Title: Cricetulus griseus Poglut2, KDEL motif-containing protein 1

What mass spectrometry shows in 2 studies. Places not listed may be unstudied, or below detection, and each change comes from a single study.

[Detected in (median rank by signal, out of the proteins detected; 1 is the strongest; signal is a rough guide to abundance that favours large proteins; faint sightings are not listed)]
* CHO-K1GS cells; no. 1600 of 4700 (1 study)
* CHO-K1 cells; no. 2500 of 5000 (2 studies, 2100 to 2900)

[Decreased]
* stationary phase (168 h) vs exponential growth phase (96 h), in non-antibody-producing CHO-K1GS cells grown in shake-flask culture: 1.6× (n=4)